## Sus scrofa NDRG1 – N-myc downstream regulated 1

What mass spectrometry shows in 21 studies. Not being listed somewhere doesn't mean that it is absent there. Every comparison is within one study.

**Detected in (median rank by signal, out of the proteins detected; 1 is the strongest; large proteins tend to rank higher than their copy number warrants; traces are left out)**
pancreatic ductal organoids | rank 220 of 8300 (1 study)
kidney | rank 280 of 3300 (1 study)
glomerulus | rank 190 of 1400 (1 study)
ileum | rank 360 of 3300 (1 study)
jejunum | rank 410 of 3500 (1 study)
distal colon | rank 460 of 3200 (1 study)
cecum | rank 500 of 3500 (1 study)
caudate nucleus | rank 640 of 5100 (1 study)
lung | rank 700 of 4600 (1 study)
stomach pylorus | rank 610 of 3000 (1 study)
airway leukocytes | rank 570 of 2400 (1 study)
pancreas | rank 940 of 6500 (2 studies, 920 to 960)
cerebral cortex | rank 820 of 4600 (1 study)
endometrium | rank 940 of 5100 (1 study)
anterior pituitary cells | rank 1400 of 6400 (1 study)
lung lower lobe | rank 990 of 3200 (1 study)
stomach fundus | rank 880 of 2400 (1 study)
lung upper lobe | rank 980 of 2900 (1 study)
proximal colon | rank 1100 of 3500 (1 study)
lung | rank 1400 of 4200 (2 studies, 780 to 2100)
peripheral blood mononuclear cells | rank 1200 of 2800 (1 study)
breast | rank 1400 of 2200 (1 study)
liver | rank 2500 of 5600 (1 study)
right atrium | rank 2500 of 5200 (1 study)
right ventricle | rank 2600 of 5000 (1 study)
left atrium | rank 2800 of 5200 (1 study)
duodenum | rank 2300 of 3500 (1 study)
left ventricle | rank 3000 of 5000 (1 study)
longissimus dorsi muscle | rank 3000 of 5100 (1 study)
pituitary gland | rank 3900 of 6400 (1 study)

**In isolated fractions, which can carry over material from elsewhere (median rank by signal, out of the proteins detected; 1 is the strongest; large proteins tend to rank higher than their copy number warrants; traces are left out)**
gastric parietal cells, stimulation-associated vesicles | rank 240 of 2400 (1 study)
gastric parietal cells, tubulovesicles | rank 400 of 2400 (1 study)

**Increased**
skeletal muscle (tibialis cranialis) of 3.5-month-old pigs | Duchenne muscular dystrophy model (DMD exon 52 deletion) vs wild type | 1.9x (n=3)

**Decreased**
longissimus dorsi muscle of large-body Lijiang pigs | 6 months vs 0 months old, large-body Lijiang pigs | 1.6x (n=3)